# Oryza sativa ycf4, Photosystem I assembly protein Ycf4

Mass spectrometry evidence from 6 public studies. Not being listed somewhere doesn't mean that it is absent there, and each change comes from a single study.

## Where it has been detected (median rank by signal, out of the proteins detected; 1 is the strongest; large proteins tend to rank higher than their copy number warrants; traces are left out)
- leaf	#2100 of 6800 (4 studies, 320 to 2600)
- shoot	#2100 of 4300 (1 study)
- seedling	#2300 of 4200 (1 study)
- shoot (Oryza sativa with Rhizoctonia solani)	#2400 of 4300 (1 study)